Title: IQ motif and ubiquitin-like domain-containing protein (Iqub), Mus musculus

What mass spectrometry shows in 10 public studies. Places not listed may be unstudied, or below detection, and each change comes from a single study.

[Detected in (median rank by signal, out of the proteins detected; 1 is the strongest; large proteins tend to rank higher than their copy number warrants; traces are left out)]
• skeletal muscle | no. 2000 of 4600 (1 study)
• sperm | no. 2200 of 4600 (2 studies, 2100 to 2200)
• round spermatids | no. 3200 of 6100 (2 studies, 3100 to 3200)
• testis | no. 3700 of 5900 (3 studies, 1200 to 4300)

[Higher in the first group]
• round spermatids vs late diplotene spermatocytes — sorted male germ cells from mouse testis — 2.1x (n=3)
• zygotene vs leptotene spermatocytes — sorted male germ cells from mouse testis — quantified only in Zygotene (n=3)

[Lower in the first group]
• Mov10l1 conditional knockout vs littermate control — testes of adult mice — 2x (n=5)

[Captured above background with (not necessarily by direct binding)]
• Homer1 intrabody-TurboID vs control TurboID — biotinylated proteins captured from hippocampal CA1 pyramidal neurons of mice — quantified only in Homer1-TurboID (n=4)